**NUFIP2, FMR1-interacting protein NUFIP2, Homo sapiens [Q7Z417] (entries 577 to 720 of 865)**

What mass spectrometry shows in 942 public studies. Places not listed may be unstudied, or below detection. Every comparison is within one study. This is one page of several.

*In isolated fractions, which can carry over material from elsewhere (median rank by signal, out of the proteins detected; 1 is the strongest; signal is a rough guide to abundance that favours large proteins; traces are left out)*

- BLaER1 cells, chromatin; #1400 of 4800 (1 study)

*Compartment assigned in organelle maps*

- nucleus; U2OS cells, NCI-H1568 cells, NCI-H1975 cells, NCI-H2009 cells, NCI-H727 cells
- ribosome; U2OS cells, CFBE41o- cells

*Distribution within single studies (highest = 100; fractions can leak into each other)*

- HCC1954 cells 100, SK-BR-3 cells 99, HCC1937 cells 83, LCC2 cells 67, down to HCC70 cells 55
- SIG-M5 cells 100, THP-1 cells 99, SET-2 cells 94, MM6 cells 92, down to MOLM-13 cells 41
- SU.86.86 cells 100, KYSE-270 cells 61, TT cells 46, COR-L24 cells 45
- CAL-33 cells 100, HEK293T cells 76, Jurkat cells 71, SK-N-AS cells 43
- HCT116 cells 100, RPE1 cells 82, HEK293T cells 70, U2OS cells 43
- LPS141 cells 100, A431 cells 100, NCI-H1975 cells 91, K562 cells 74, down to SK-MEL-147 cells 49
- SW1990 cells 100, MIA PaCa-2 cells 56, Panc 10.05 cells 54, HPAC cells 48, down to PANC-1 cells 37
- K562 cells 100, HEK293 cells 45, RKO cells 44, A549 cells 34, down to Jurkat cells 5
- PH5CM-LTb1 cells 100, Huh7 cells 93, PH5CH-LTm cells 91, Hep3B cells 89, down to HepG2 cells 48
- GIN8 cells membranes 100, GIN31 cells membranes 71, GIN28 cells membranes 54, astrocytes membranes 40
- NIH:OVCAR-3 cells 100, A2780 cells 66, SK-OV-3 cells 63, IGROV1 cells 61, down to KURAMOCHI cells 24

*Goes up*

- CR-1-31-B (10 nM, 36 h) vs DMSO, in human A375 melanoma cells: 2.8× (n=4)
- CR-1-31-B (10 nM, 36 h) vs DMSO, in BRAF-inhibitor-resistant human A375R melanoma cells selected with PLX4032: 2.5× (n=4)
- adrenocortical tumour vs normal adrenal tissue, in adrenal gland tissue from children: 1.6× (n=32)
- EBV infection (2 days) vs uninfected, in primary B cells isolated from human peripheral blood and cultured: 3.7× (n=3)
- EBV infection (4 days) vs uninfected, in primary B cells isolated from human peripheral blood and cultured: 3.3× (n=3)
- EBV infection (7 days) vs uninfected, in primary B cells isolated from human peripheral blood and cultured: 2.9× (n=3)
- EBV infection (14 days) vs uninfected, in primary B cells isolated from human peripheral blood and cultured: 2.6× (n=3)
- EBV infection (28 days) vs uninfected, in primary B cells isolated from human peripheral blood and cultured: 2.3× (n=3)
- Barrett's esophagus vs normal esophagus, in esophageal biopsies from humans: 2.4× (n=5)
- HCMV infection (72 h) vs mock, in wild-type cells, in human HFF-1 foreskin fibroblasts: 1.6× (n=4)
- HCMV infection (72 h) vs mock, in ZAP knockout cells, in human HFF-1 foreskin fibroblasts: 1.7× (n=4)
- LYN knockout vs wild type, in secreted proteins in serum-free conditioned medium of human HS-5 bone marrow stromal cells: quantified only in LYN KO (n=3)
- 50 µM mitragynine (24 h) vs DMSO vehicle, in human HT-29 colorectal adenocarcinoma cells: 1.6× (n=5)
- iPSC 201B7 vs parental dermal fibroblasts, in human induced pluripotent stem cells 201B7 vs human dermal fibroblasts HDF1388 in culture: 1.8× (n=3)
- lesional vs non-lesional skin of psoriasis patients, in laser-microdissected inner epidermis (excluding stratum corneum) of human skin biopsies: 1.6× (n=8)
- lesional psoriasis skin vs healthy control skin, in laser-microdissected inner epidermis (excluding stratum corneum) of human skin biopsies: 1.8× (n=8)
- day 4 of differentiation vs day 0 iPSCs, in human Ff-I01 iPSCs differentiated into hepatocyte-like cells in 2D culture: 1.6× (n=2)
- CTL019 CAR-T cells (3 days) vs no CAR-T cells, non-targeting control, in human JeKo-1 mantle cell lymphoma cells with CRISPR activation: 1.8× (n=3)
- ATP6V1E1 knockdown vs non-targeting control, in lysosomes isolated by Lyso-IP from human K562 CRISPRi cells (total lysosomal extract): 1.5× (n=3)
- hepatocellular carcinoma tumor vs adjacent non-tumor tissue, in liver tissue from patients with hepatocellular carcinoma: 3.4× (n=124)
- M1 macrophages vs monocytes, in monocyte-derived myeloid cells from healthy human blood donors vs monocytes from healthy human blood donors: 5.2× (n=3)
- M2 macrophages vs monocytes, in monocyte-derived myeloid cells from healthy human blood donors vs monocytes from healthy human blood donors: 4.9× (n=3)
- stimulation (anti-CD3/CD28, IL-12, IL-18, 18 h) vs IL-2 only, in IL-2 expanded human MAIT cells isolated from blood and cultured: 2.9× (n=4)
- doxycycline-induced expanded PABPN1 (Ala16) vs vehicle, in soluble nuclear fraction of human MB135 myoblasts with inducible PABPN1 Ala16: 1.8× (n=3)
- FGF2 (24 h) vs control, in human MCF-7 breast cancer cells: 1.9× (n=3)
- M1 polarization (LPS + IFN-gamma) vs M2 polarization (IL-4 + IL-13), in in vitro polarized macrophages derived from blood monocytes of healthy donors: 1.7× (n=3)
- 12 h after enzymatic dissociation vs undissociated monolayer, in human induced pluripotent stem cell-derived retinal pigment epithelium monolayers: 1.4× (n=3)
- 3D culture vs 2D culture, in human SK-HEP-1 hepatocellular carcinoma cells: 1.5× (n=4)
- PMA (24 h) vs untreated, in human wild-type THP-1 cells: 6× (n=4)
- 1 nM R1881 for 28 h vs DMSO, in human VCaP prostate cancer cells after 2 days in hormone-deprived medium: 1.5× (n=3)
- RAD23B siRNA vs non-targeting control siRNA, in replicatively senescent cells, in human WI-38 fibroblasts replicatively senescent at population doubling level 68: 1.4× (n=4)

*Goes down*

- 22Rv1 prostate cancer cells vs benign RWPE-1 cells, both in MEM, in human 22Rv1 prostate cancer cells vs human RWPE-1 benign prostate epithelial cells: 2.8× (n=3)
- ITM2B knockdown vs control, in migrasomes purified from human 786-O renal carcinoma cells: 1.5× (n=3)
- gefitinib (48 h) vs untreated, both with BCL6 siRNA, in human A431 epidermoid carcinoma cells: 1.3× (n=3)
- actinomycin D + nutlin-3a vs untreated, in human A549 lung carcinoma cells (lysate): 1.8× (n=3)
- prototypic OROV BeAn infection vs mock, in brain organoids derived from human induced pluripotent stem cells: 2× (n=3)
- BT-549 triple-negative breast cancer cells vs non-tumorigenic MCF-10A cells, in human BT-549 breast cancer cells vs human MCF-10A breast epithelial cells: 2.2× (n=9)
- doxycycline-induced EWSR1-FLI1 knockdown vs untreated, in human CHLA-10 Ewing sarcoma cells with doxycycline-inducible EWSR1-FLI1 shRNA: 1.6× (n=3)
- cortical organoids (IDMA medium) vs undifferentiated iPSCs, in 10-week cortical organoids differentiated from human induced pluripotent stem cells vs human induced pluripotent stem cells (UCLiOO017-A-1 line): 5.5× (n=3)
- cortical organoids (BrainPhys medium) vs undifferentiated iPSCs, in 10-week cortical organoids differentiated from human induced pluripotent stem cells vs human induced pluripotent stem cells (UCLiOO017-A-1 line): 16× (n=3)
- Torin vs DMSO, in cultured human cells (FamC set): 1.4× (n=4)
- Torin vs DMSO, in cultured human cells (FamB set): 1.5× (n=4)
- 30 days of differentiation vs undifferentiated stem cells, in human neocortex-derived neuroepithelial stem cell cultures: 2× (n=3)
- 60 days of differentiation vs undifferentiated stem cells, in human neocortex-derived neuroepithelial stem cell cultures: 5.2× (n=3)
- 90 days of differentiation vs undifferentiated stem cells, in human neocortex-derived neuroepithelial stem cell cultures: 2.3× (n=3)
- 120 days of differentiation vs undifferentiated stem cells, in human neocortex-derived neuroepithelial stem cell cultures: 2× (n=2)
- embryoid bodies vs iPSCs, in embryoid bodies differentiated from human hi12 iPSCs vs human hi12 induced pluripotent stem cells: 1.4× (n=3)
- embryoid body differentiation vs undifferentiated stem cells, in embryoid bodies differentiated from human H9 embryonic stem cells vs human H9 embryonic stem cells: 1.6× (n=3)
- embryoid body differentiation vs undifferentiated stem cells, in embryoid bodies differentiated from human HS980 embryonic stem cells vs human HS980 embryonic stem cells: 1.4× (n=3)
- orthochromatic stage vs polychromatophilic stage, in FACS-sorted erythroid cells from in vitro differentiation of human CD34+ hematopoietic stem and progenitor cells: 1.9× (n=4)
- doxycycline-induced EWSR1-FLI1 knockdown vs untreated, in human EW-1 Ewing sarcoma cells with doxycycline-inducible EWSR1-FLI1 shRNA: 1.6× (n=3)
- STIL vs FOXJ1-negative epithelium, in laser-microdissected epithelial cells from human fallopian tube lesions and high-grade serous carcinoma: 1.6× (n=8)
- MRPS27 knockout vs wild type, in human HEK293 cells: 1.6× (n=4)
- MRPS31 knockout vs wild type, in human HEK293 cells: 1.8× (n=4)
- 14 days on 2D polystyrene vs day 0, in CD34-positive hematopoietic stem cells from mobilized peripheral blood of healthy donors, expanded in vitro: 1.6× (n=4)
- 14 days on 3D PDMS scaffolds vs day 0, in CD34-positive hematopoietic stem cells from mobilized peripheral blood of healthy donors, expanded in vitro: 1.7× (n=4)
- day 11 vs day 7 of culture, in human hematopoietic stem cells cultured ex vivo: 4.4× (n=4)
- day 12 of HC3X differentiation vs day 0 undifferentiated, in human induced pluripotent stem cells undergoing hepatogenic differentiation: 3.6× (n=4)
- miR-940 overexpression vs control pre-miR transfection, in human HT-1080 fibrosarcoma cells: 1.7× (n=4)
- ionizing radiation-induced senescence vs proliferating cells, in human hTERT RPE-1 retinal pigment epithelial cells: 1.5× (n=4)
- poliovirus (4 h) vs mock, in polysomes isolated from human Huh7 cells: 2.5× (n=3)
- day 7 vs day 0 of differentiation, in human imBMEP-A immortalized bone marrow erythroid progenitor cells: 3.4× (n=8)
- Ngn2-induced neurons (18 days) vs hiPSCs, in human hiPSC-derived Ngn2-induced neurons vs human hiPSCs: 4.9× (n=2)
- day 2 vs day 0 of neuronal differentiation, in H9 human embryonic stem cells differentiating into induced neurons by NGN2 induction: 1.8× (n=2)
- day 4 vs day 0 of neuronal differentiation, in H9 human embryonic stem cells differentiating into induced neurons by NGN2 induction: 2.4× (n=2)
- day 6 vs day 0 of neuronal differentiation, in H9 human embryonic stem cells differentiating into induced neurons by NGN2 induction: 2.6× (n=2)
- day 8 vs day 0 of neuronal differentiation, in H9 human embryonic stem cells differentiating into induced neurons by NGN2 induction: 2.5× (n=2); this study has 2 more such comparisons
- 9 days of differentiation vs undifferentiated iPSCs, in human iPSC-derived NGN2-induced glial-free excitatory neurons (igNeurons) differentiated from iPSCs: 3.7× (n=3)
- day 40 neurons vs undifferentiated iPSCs, in human iPSC-derived NGN2-induced glial-free excitatory neurons (igNeurons) differentiated from iPSCs: 2.9× (n=3)
- day 7 of neuronal induction vs undifferentiated iPSCs, in human iPSC-derived cells carrying doxycycline-inducible NGN2, cultured feeder-free: 4.5× (n=3)
- day 14 of neuronal induction vs undifferentiated iPSCs, in human iPSC-derived cells carrying doxycycline-inducible NGN2, cultured feeder-free: 5.5× (n=3)
- day 60 vs day 5 of maturation, cTnC D65A mutant, in human iPSC-derived cardiomyocytes: 13× (n=3)
- day 3 of neuronal differentiation vs undifferentiated iPSCs, in human KOLF2.1J iPSCs differentiated into neurons in culture: 2× (n=5)
- day 7 of neuronal differentiation vs undifferentiated iPSCs, in human KOLF2.1J iPSCs differentiated into neurons in culture: 2.6× (n=5)
- day 10 of neuronal differentiation vs undifferentiated iPSCs, in human KOLF2.1J iPSCs differentiated into neurons in culture: 3× (n=5)
- day 14 of neuronal differentiation vs undifferentiated iPSCs, in human KOLF2.1J iPSCs differentiated into neurons in culture: 4.2× (n=5); this study has 2 more such comparisons
- day 3 vs day 0 of doxycycline-induced NGN3 differentiation, in human NGN3-inducible iPSC-derived neurons (NGN3m line) differentiated in culture: 2× (n=3)
- day 5 vs day 0 of doxycycline-induced NGN3 differentiation, in human NGN3-inducible iPSC-derived neurons (NGN3m line) differentiated in culture: 3.5× (n=3)
- day 5 vs day 3 of doxycycline-induced NGN3 differentiation, in human NGN3-inducible iPSC-derived neurons (NGN3m line) differentiated in culture: 1.8× (n=3)
- HSV-1 (MOI 0.1, 5 days) vs mock infection, in human iPSC-derived (KOLF2.1J) neurons differentiated for 21 days: 2× (n=3)
- HSV-1 (MOI 1, 5 days) vs mock infection, in human iPSC-derived (KOLF2.1J) neurons differentiated for 21 days: 2× (n=3)
- day 11 of differentiation vs day 0 iPSCs, in human Ff-I01 iPSCs differentiated into hepatocyte-like cells in 2D culture: 1.3× (n=3)
- PMA vs untreated, in SNORD127-inactivated cells, in human K562 cells with SNORD127 gene inactivated: 2.2× (n=3)
- MYLIP knockdown vs non-targeting control, in lysosomes isolated by Lyso-IP from human K562 CRISPRi cells (total lysosomal extract): 1.4× (n=3)
- apalutamide-resistant vs parental, in human LNCaP prostate cancer cells grown in 2D culture: 1.9× (n=3)
- LNCaP prostate cancer cells vs benign RWPE-1 cells, both in MEM, in human LNCaP prostate cancer cells vs human RWPE-1 benign prostate epithelial cells: 2× (n=3)
- day 15 of differentiation vs day 0, wild type, in human LUHMES cells differentiated towards neurons in culture: 2× (n=3)
- STARD7 shRNA knockdown vs control shRNA, in human MCF7 breast cancer cells: 1.6× (n=3)
- long-term estrogen-deprived (LTED) cells in their own estrogen-free medium vs parental cells in normal medium, in human MCF7 breast cancer cells: 1.8× (n=3)
- long-term estrogen deprivation vs parental regular medium, in human MCF7 breast cancer cells: 2× (n=3)
- palbociclib (7 days) vs DMSO, in serum-containing medium, in human MDA-MB-231 breast cancer cells: 1.7× (n=2)
- palbociclib (7 days) vs DMSO, serum-free medium for the last 24 h, in human MDA-MB-231 breast cancer cells: 1.4× (n=3)
- dexamethasone plus spironolactone 10 µM vs solvent control, in human MM1.S multiple myeloma cells: 1.6× (n=4)
- 100 nM crenolanib vs DMSO control, in human MOLM-14 acute myeloid leukemia cells: 1.9× (n=3)
- crenolanib plus HPI-1 combination vs DMSO control, in human MOLM-14 acute myeloid leukemia cells: 1.6× (n=3)
- ALKAL2 with lorlatinib vs ALKAL2 alone, 24 h, in human NB1 neuroblastoma cells: 1.6× (n=2)
- day 21 neural stem cells vs day 0 iPSCs, in 3D neural stem cell spheroids derived from human SBAD2 iPSCs by neural induction vs human SBAD2 induced pluripotent stem cells: 2.7× (n=5)
- 500 nM brequinar (7 days) vs DMSO, in human PaTu-8902 pancreatic cancer cells: 1.5× (n=3)
- 5 uM brequinar (7 days) vs DMSO, in human PaTu-8902 pancreatic cancer cells: 1.4× (n=3)
- PC3 prostate cancer cells vs benign RWPE-1 cells, both in MEM, in human PC3 prostate cancer cells vs human RWPE-1 benign prostate epithelial cells: 2.5× (n=3)
- doxycycline-induced EWSR1-FLI1 knockdown vs untreated, in human RD-ES Ewing sarcoma cells with doxycycline-inducible EWSR1-FLI1 shRNA: 2× (n=3)
- day 3 vs day 0 of neuronal induction, 2D culture, in human ReNcell neural stem cells differentiated into neurons: 1.9× (n=2)
- day 8 vs day 0 of neuronal induction, 2D culture, in human ReNcell neural stem cells differentiated into neurons: 2× (n=2)
- day 18 vs day 0 of neuronal induction, 2D culture, in human ReNcell neural stem cells differentiated into neurons: 1.8× (n=2)
- day 3 vs day 0 of neuronal induction, 3D culture, in human ReNcell neural stem cells differentiated into neurons: 1.8× (n=2); this study has 2 more such comparisons
- KSFM vs MEM culture medium in RWPE-1 cells, in human RWPE-1 benign prostate epithelial cells: 1.7× (n=3)
- differentiated vs undifferentiated, wild type, in human SH-SY5Y neuroblastoma cells: 1.7× (n=3)
- retinoic acid in 10% FBS for 6 days vs undifferentiated, in human SH-SY5Y neuroblastoma cells: 1.6× (n=3)
- 4 days vs 0 min of differentiation, in human pluripotent stem cells differentiating into cerebral organoids: 1.4× (n=4)
- 8 days vs 0 min of differentiation, in human pluripotent stem cells differentiating into cerebral organoids: 1.4× (n=4)
- 20 nm ammonium gold nanoparticles (15 µg/mL, 24 h) vs untreated, in undifferentiated human THP-1 monocytic cells: 1.7× (n=3)
- MVA infection (12 h) vs mock-infected (12 h), in PMA-differentiated human THP-1 macrophages: 1.4× (n=2)
- MVA infection with cytosine arabinoside (12 h) vs mock-infected (12 h), in PMA-differentiated human THP-1 macrophages: 1.4× (n=2)
- PMA-differentiated M0 macrophages vs undifferentiated THP-1 monocytes, in PMA-differentiated human THP-1 macrophages vs human THP-1 cells: 1.6× (n=3)
- DON vs untreated, in human U1 promonocytic cells latently infected with HIV-1: 1.3× (n=3)
- DON plus prostratin vs untreated, in human U1 promonocytic cells latently infected with HIV-1: 1.4× (n=3)
- H2O2 (60 min) vs untreated, in chromatin fraction of human U2OS cells: 2.8× (n=4)
- DON vs untreated, in human U937 promonocytic cells: 1.4× (n=3)
- DON plus prostratin vs untreated, in human U937 promonocytic cells: 1.6× (n=3)

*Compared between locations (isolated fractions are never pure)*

- late vs early endosomes, infected without amphotericin B, in Homo sapiens A549 cells: 1.6× lower (n=3)
- nucleus vs cytoplasm in mock-infected cells, in Homo sapiens cultured cells: 2.4× higher (n=4)
- fibroblasts vs iPSCs, in Homo sapiens: 1.3× lower (n=3)
- foreskin fibroblasts vs H9 embryonic stem cells, in Homo sapiens: 1.4× lower (n=3)
- foreskin fibroblasts vs HS980 embryonic stem cells, in Homo sapiens: 1.4× lower (n=3)
- nuclear fraction vs cytoplasmic fraction, in Homo sapiens HEK293F cells: 1.6× lower (n=4)
- HepG2 cells vs PH5CH hepatocytes, in Homo sapiens: 1.8× lower (n=3)
- Huh-7 Lunet hepatoma cells vs HEK293 cells, in Homo sapiens: 1.6× higher (n=4)
- neurites vs somata, wild-type ZNF804A, in Homo sapiens iPSC-derived cortical neurons: 1.5× lower (n=5)
- KURAMOCHI vs OVSAHO cells, in Homo sapiens: 1.6× lower (n=6)
- KURAMOCHI vs NIHOVCAR3 cells, in Homo sapiens: 3.8× lower (n=6)